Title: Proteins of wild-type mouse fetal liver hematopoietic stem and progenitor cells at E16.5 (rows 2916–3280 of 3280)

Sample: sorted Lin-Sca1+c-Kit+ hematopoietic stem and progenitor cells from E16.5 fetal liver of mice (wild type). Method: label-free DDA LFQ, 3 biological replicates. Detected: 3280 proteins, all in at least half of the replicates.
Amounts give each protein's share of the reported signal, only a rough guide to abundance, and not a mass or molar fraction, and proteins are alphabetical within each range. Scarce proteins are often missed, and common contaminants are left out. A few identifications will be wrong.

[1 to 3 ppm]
Acad8 [Q9D7B6]
Ap2s1 [P62743]
Arap1 [Q4LDD4]
Ate1 [Q9Z2A5]
Cd2ap [Q9JLQ0]
Cdc34 [Q8CFI2]
Cep131 [Q62036]
Clint1 [Q99KN9]
Creg1 [O88668]
Ddx50 [Q99MJ9]
Dis3 [Q9CSH3]
Exosc9 [Q9JHI7]
Fahd1 [Q8R0F8]
Gid8 [Q9D7M1]
Gnpda2 [Q9CRC9]
Ilkap [Q8R0F6]
Lemd2 [Q6DVA0]
Mob4 [Q6PEB6]
Mrps22 [Q9CXW2]
Mutyh [Q99P21]
Myef2 [Q8C854]
Nomo1 [Q6GQT9]
Nudcd3 [Q8R1N4]
Pde12 [Q3TIU4]
Pnkp [Q9JLV6]
Polr1c [P52432]
Ppp1r21 [Q3TDD9]
Rab3gap1 [Q80UJ7]
Rbm38/Rbm24 [Q62176]
Rcor1 [Q8CFE3]
Tm7sf3 [Q9CRG1]
Trim14 [Q8BVW3]
Wipi2 [Q80W47]

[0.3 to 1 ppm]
Abcb7 [Q61102]
Abraxas2 [Q3TCJ1]
Acot13 [Q9CQR4]
Acot8 [P58137]
Actr10 [Q9QZB7]
Adam10 [O35598]
Ago1 [Q8CJG1]
Alg5 [Q9DB25]
Anapc4 [Q91W96]
Ankrd17 [Q99NH0]
Ano10 [Q8BH79]
Ap1g1 [P22892]
Ap3m1 [Q9JKC8]
Apip [Q9WVQ5]
Apobr [Q8VBT6]
Apoo [Q9DCZ4]
Apool [Q78IK4]
Arf6 [P62331]
Arhgef12 [Q8R4H2]
Arhgef6 [Q8K4I3]
Arl2 [Q9D0J4]
Atxn3 [Q9CVD2]
Auh [Q9JLZ3]
Aurkb [O70126]
B2m [P01887]
Bag2 [Q91YN9]
Bag6 [Q9Z1R2]
Baz1a [O88379]
Bckdhb [Q6P3A8]
Bin1 [O08539]
Bles03 [Q8VD62]
Brd7 [O88665]
Bud23 [Q9CY21]
Bud31 [Q6PGH1]
Camk1d [Q8BW96]
Cand2 [Q6ZQ73]
Capn1 [O35350]
Casp7 [P97864]
Cbr4 [Q91VT4]
Ccdc124 [Q9D8X2]
Ccdc167 [Q9D162]
Cd48 [P18181]
Cdc27 [A2A6Q5]
Cdc40 [Q9DC48]
Cdk9 [Q99J95]
Chdh [Q8BJ64]
Chuk [Q60680]
Cmss1 [Q9CZT6]
Cnot7 [Q60809]
Cnot8 [Q9D8X5]
Coasy [Q9DBL7]
Cops6 [O88545]
Cox7c [P17665]
Cpped1 [Q8BFS6]
Cpsf1 [Q9EPU4]
Cpsf4 [Q8BQZ5]
Cr1l [Q64735]
Cryz [P47199]
Cryzl2 [Q3UNZ8]
Ctdp1 [Q7TSG2]
Ctnna2 [Q61301]
Custos [Q3UY34]
Cuta [Q9CQ89]
Czib [Q8BHG2]
Daam1 [Q8BPM0]
Dctn5 [Q9QZB9]
Ddah2 [Q99LD8]
Ddx20 [Q9JJY4]
Degs1 [O09005]
Derl1 [Q99J56]
Dhx30 [Q99PU8]
Dhx36 [Q8VHK9]
Dnah12 [Q3V0Q1]
Dock1 [Q8BUR4]
Dok2 [O70469]
Dpysl3 [Q62188]
Drg2 [Q9QXB9]
Edem3 [Q2HXL6]
Eed [Q921E6]
Eif4a2 [P10630]
Emc7 [Q9EP72]
Ercc4 [Q9QZD4]
Ermap [Q9JLN5]
Exoc7 [O35250]
F8a1 [Q00558]
Fads2 [Q9Z0R9]
Faf1 [P54731]
FAM120A [Q6A0A9]
Fmnl2 [A2APV2]
Fnbp1 [Q80TY0]
Gaa [P70699]
Gabpa [Q00422]
Gatb [Q99JT1]
Ghdc [Q99J23]
Git1 [Q68FF6]
Glipr2 [Q9CYL5]
Gmppa [Q922H4]
Gmpr2 [Q99L27]
Gng10 [Q9CXP8]
Gpd1l [Q3ULJ0]
Gphn [Q8BUV3]
Gpn1 [Q8VCE2]
Gps1 [Q99LD4]
Gpt2 [Q8BGT5]
Grsf1 [Q8C5Q4]
Gsta4 [P24472]
H2bu2/H2bc26/H2bc21 [Q9D2U9]
H6pd [Q8CFX1]
Hdac6 [Q9Z2V5]
Hemk2 [Q6SKR2]
Herc4 [Q6PAV2]
Hexim1 [Q8R409]
Hgs [Q99LI8]
Hip1 [Q8VD75]
Hip1r [Q9JKY5]
Htatsf1 [Q8BGC0]
Iba57 [Q8CAK1]
Icam2 [P35330]
Igf2r [Q07113]
Ikbkg [O88522]
Inpp5d [Q9ES52]
Ints1 [Q6P4S8]
Ints8 [Q80V86]
Ints9 [Q8K114]
Irf3 [P70671]
Isca2 [Q9DCB8]
Ist1 [Q9CX00]
Itga5 [P11688]
Itgal [P24063]
Iws1 [Q8C1D8]
Jmjd6 [Q9ERI5]
Kcmf1 [Q80UY2]
Kif16b [B1AVY7]
Klc4 [Q9DBS5]
Kyat3 [Q71RI9]
Lamp1 [P11438]
Lancl1 [O89112]
Ldlrap1 [Q8C142]
Lnpep [Q8C129]
Lpcat3 [Q91V01]
Lsm12 [Q9D0R8]
Lss [Q8BLN5]
Lypla2 [Q9WTL7]
Lztfl1 [Q9JHQ5]
Macf1 [Q9QXZ0]
Macroh2a2 [Q8CCK0]
Magt1 [Q9CQY5]
Man2b2 [O54782]
Map7d1 [A2AJI0]
Mapk3 [Q63844]
Mapkapk2 [P49138]
Mapkapk5 [O54992]
Maz [P56671]
Mboat7 [Q8CHK3]
Mcat [Q8R3F5]
Mcmbp [Q8R3C0]
Mgat2 [Q921V5]
Micu2 [Q8CD10]
Mier1 [Q5UAK0]
Mrpl20 [Q9CQL4]
Mrpl21 [Q9D1N9]
Mrpl37 [Q921S7]
Mrpl4 [Q9DCU6]
Mrpl49 [Q9CQ40]
Mrpl57 [Q9CQF8]
Mrpl9 [Q99N94]
Mrps17 [Q9CQE3]
Mrps18b [Q99N84]
Mrps24 [Q9CQV5]
Mrps26 [Q80ZS3]
Mrps5 [Q99N87]
Msra [Q9D6Y7]
Msto1 [Q2YDW2]
Mtch1 [Q791T5]
Mtif2 [Q91YJ5]
Mtmr12 [Q80TA6]
Mvd [Q99JF5]
Nadk2 [Q8C5H8]
Nae1 [Q8VBW6]
Napg [Q9CWZ7]
Ncaph [Q8C156]
Nckap1l [Q8K1X4]
Ndufb6 [Q3UIU2]
Nfs1 [Q9Z1J3]
Nid2 [O88322]
Nmnat1 [Q9EPA7]
Noc2l [Q9WV70]
Npepl1 [Q6NSR8]
Nsmce3 [Q9CPR8]
Osgep [Q8BWU5]
Oxa1l [Q8BGA9]
Pak1 [O88643]
Pals2 [Q9JLB0]
Pars2 [Q8CFI5]
Pbrm1 [Q8BSQ9]
Pcgf5 [Q3UK78]
Pdcl3 [Q8BVF2]
Pdk3 [Q922H2]
Pdlim1 [O70400]
Pecr [Q99MZ7]
Pex3 [Q9QXY9]
Pgm3 [Q9CYR6]
Phax [Q9JJT9]
Phf6 [Q9D4J7]
Pik3ap1 [Q9EQ32]
Pik3r1 [P26450]
Pla2g4a [P47713]
Plekhb2 [Q9QZC7]
Plekho2 [Q8K124]
Pola2 [P33611]
Poldip2 [Q91VA6]
Polr1b [P70700]
Polr2g [P62488]
Polr2l [P62876]
Ppig [A2AR02]
Ppih [Q9D868]
Ppm1a [P49443]
Ppm1f [Q8CGA0]
Ppm1k [Q8BXN7]
Ppp2r5e [Q61151]
Ppp3ca/Ppp3cc [P63328]
Praf2 [Q9JIG8]
Prodh2 [Q8VCZ9]
Psmd9 [Q9CR00]
Psmf1 [Q8BHL8]
Psph [Q99LS3]
Ptk7 [Q8BKG3]
Pus7 [Q91VU7]
Qdpr [Q8BVI4]
Ralb [Q9JIW9]
Ranbp9 [P69566]
Rb1 [P13405]
Rbm10 [Q99KG3]
Rbpj [P31266]
Rdh11 [Q9QYF1]
Recql [Q9Z129]
Rela [Q04207]
Rev1 [Q920Q2]
Rhob [P62746]
Rhot1 [Q8BG51]
Rida [P52760]
Rif1 [Q6PR54]
Ripk1 [Q60855]
Rngtt [O55236]
Rpia [P47968]
Rprd1a [Q8VDS4]
Rps6kb1 [Q8BSK8]
Rwdd1 [Q9CQK7]
Sap130 [Q8BIH0]
Sart3 [Q9JLI8]
Sccpdh [Q8R127]
Sdcbp [O08992]
Sec16a [E9QAT4]
Seh1l [Q8R2U0]
Shc1 [P98083]
Slc12a9 [Q99MR3]
Slc35b2 [Q91ZN5]
Smad2 [Q62432]
Smap1 [Q91VZ6]
Smarca2 [Q6DIC0]
Smu1 [Q3UKJ7]
Smyd5 [Q3TYX3]
Sptlc2 [P97363]
Srpk2 [O54781]
Srsf9 [Q9D0B0]
Ssbp3/Ssbp2 [Q9D032]
Stx6 [Q9JKK1]
Stx8 [O88983]
Stxbp1 [O08599]
Sun1 [Q9D666]
Supt4h1b/Supt4h1a [Q9Z199]
Supv3l1 [Q80YD1]
Synj2bp [Q9D6K5]
Tada1 [Q99LM9]
Tars3 [Q8BLY2]
Tbl2 [Q9R099]
Terf2 [O35144]
Timm9 [Q9WV98]
Tiprl [Q8BH58]
Tjp2 [Q9Z0U1]
Tlr13 [Q6R5N8]
Tmco1 [Q921L3]
Tmem109 [Q3UBX0]
Tmem143 [Q8VD26]
Tmem43 [Q9DBS1]
Tmem87a [Q8BXN9]
Tpm1 [P58771]
Trim25 [Q61510]
Trip10 [Q8CJ53]
Tut4 [B2RX14]
Tut7 [Q5BLK4]
Txndc17 [Q9CQM5]
Ubac2 [Q8R1K1]
Ubap2 [Q91VX2]
Ube2c [Q9D1C1]
Ube2q1 [Q7TSS2]
Ubr4 [A2AN08]
Ubxn7 [Q6P5G6]
Uhrf2 [Q7TMI3]
Unc45a [Q99KD5]
Upb1 [Q8VC97]
Utp20 [Q5XG71]
Vamp7 [P70280]
Vav3 [Q9R0C8]
Vma22 [Q8VE99]
Vps29 [Q9QZ88]
Vps4a [Q8VEJ9]
Vrk3 [Q8K3G5]
Wasf2 [Q8BH43]
Wdr33 [Q8K4P0]
Wdr48 [Q8BH57]
Wdr74 [Q8VCG3]
Yif1b [Q9CX30]
Yipf4 [Q8C407]
Ythdf2 [Q91YT7]
Ythdf3 [Q8BYK6]
Zc3h11a [Q6NZF1]
Zfr [O88532]

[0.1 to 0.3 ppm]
Abhd10 [Q6PE15]
Bcl2l1 [Q64373]
Coa3 [Q9D2R6]
Coa7 [Q921H9]
Cox15 [Q8BJ03]
Enoph1 [Q8BGB7]
Fhl3 [Q9R059]
Guk1 [Q64520]
Hdgfl2 [Q3UMU9]
Mtor [Q9JLN9]
Ndufb1 [P0DN34]
Nudt3 [Q9JI46]
Pex14 [Q9R0A0]
Taok3 [Q8BYC6]